## Rattus norvegicus Rabep2, Rab GTPase-binding effector protein 2 [Q62835]

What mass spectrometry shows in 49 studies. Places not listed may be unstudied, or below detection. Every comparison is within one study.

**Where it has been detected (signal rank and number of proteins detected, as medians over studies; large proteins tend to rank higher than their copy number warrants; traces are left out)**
heart ventricle  no. 710 of 2100 (1 study)
spermatocytes  no. 1000 of 4300 (1 study)
spermatids  no. 1000 of 4200 (1 study)
neurointermediate lobe of pituitary  no. 1400 of 7400 (2 studies, 1100 to 1800)
heart left ventricle  no. 990 of 3000 (2 studies, 290 to 1700)
Sertoli cells  no. 1300 of 4400 (1 study)
atrial cardiomyocytes  no. 1400 of 4400 (1 study)
spinal cord  no. 1900 of 5500 (4 studies, 1700 to 2400)
spleen  no. 1300 of 2600 (1 study)
PC12 cells  no. 1700 of 3900 (1 study)
INS-1 832/13 cells  no. 1600 of 3200 (1 study)
lung  no. 2600 of 7600 (2 studies, 2300 to 2900)
kidney  no. 2600 of 7300 (3 studies, 2500 to 3000)
primitive heart tube  no. 2600 of 7100 (1 study)
trigeminal ganglion  no. 2200 of 4800 (1 study)
hippocampus  no. 3000 of 8000 (3 studies, 2200 to 4700)
heart  no. 2700 of 6400 (3 studies, 2300 to 3900)
heart primordium  no. 2900 of 7200 (1 study)
cerebellar white matter  no. 2400 of 4900 (1 study)
testis  no. 1900 of 2900 (3 studies, 1600 to 1900)
left atrium  no. 2900 of 5600 (1 study)
cardiomyocytes  no. 2700 of 4700 (2 studies, 2200 to 3200)
right atrium  no. 3000 of 5700 (1 study)
nucleus accumbens  no. 3000 of 5900 (2 studies, 2700 to 3400)
lateral septum  no. 2400 of 3800 (1 study)
submandibular gland  no. 2700 of 4700 (1 study)
liver  no. 2500 of 3700 (5 studies, 1700 to 3400)
brain  no. 3100 of 6100 (2 studies, 2300 to 4000)
cerebellum molecular layer  no. 3000 of 5100 (1 study)
astrocytes  no. 2500 of 3700 (1 study)
left ventricle  no. 3100 of 5400 (1 study)
NR8383 cells  no. 3400 of 6000 (1 study)
frontal cortex  no. 3100 of 4800 (1 study)
bone marrow mesenchymal stromal cells  no. 3900 of 7300 (1 study)
medial prefrontal cortex  no. 3100 of 4500 (1 study)
right ventricle  no. 3500 of 5300 (1 study)
INS-1 cells  no. 3400 of 5000 (1 study)
INS-1E cells  no. 5000 of 10000 (1 study)
glomerulus  no. 3900 of 6200 (1 study)
cultured neuronal cells  no. 4000 of 6300 (1 study)
kidney tubules  no. 4100 of 5900 (1 study)

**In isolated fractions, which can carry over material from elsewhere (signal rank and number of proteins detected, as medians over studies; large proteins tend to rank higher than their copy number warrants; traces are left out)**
INS-1E cells, cytoplasm  no. 1900 of 6800 (1 study)

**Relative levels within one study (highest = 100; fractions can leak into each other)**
testis 100, lung 71, kidney 60, skeletal muscle 47
fractions of INS-1E cells: cytoplasm 100, whole 25, nucleus 3, membranes 2

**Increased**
1 day of differentiation vs undifferentiated myoblasts, in membrane-enriched fraction of rat L6 myoblast cell line differentiated into myotubes: 1.4x (n=3)
3 days of differentiation vs undifferentiated myoblasts, in membrane-enriched fraction of rat L6 myoblast cell line differentiated into myotubes: 1.7x (n=3)
7-day myotubes vs undifferentiated myoblasts, in membrane-enriched fraction of rat L6 myoblast cell line differentiated into myotubes: 1.3x (n=3)

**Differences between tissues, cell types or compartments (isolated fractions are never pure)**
cytoplasm vs total lysate, in Rattus norvegicus INS-1E cells: 3.1x higher (n=3)
membrane fraction vs total lysate, in Rattus norvegicus INS-1E cells: 10x lower (n=3)
nucleus vs total lysate, in Rattus norvegicus INS-1E cells: 9.2x lower (n=3)
right atrium vs right ventricle, in heart tissue of rats: 1.8x higher (n=3)
testis vs kidney, in Rattus norvegicus: 1.7x higher (n=4)

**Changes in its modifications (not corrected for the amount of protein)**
S176 phosphorylation (Q62835): hyperosmotic stress vs untreated, in differentiated rat L6 myotubes: 1.5x higher (n=3)
S180 phosphorylation (Q62835): hyperosmotic stress vs untreated, in differentiated rat L6 myotubes: 1.5x higher (n=3)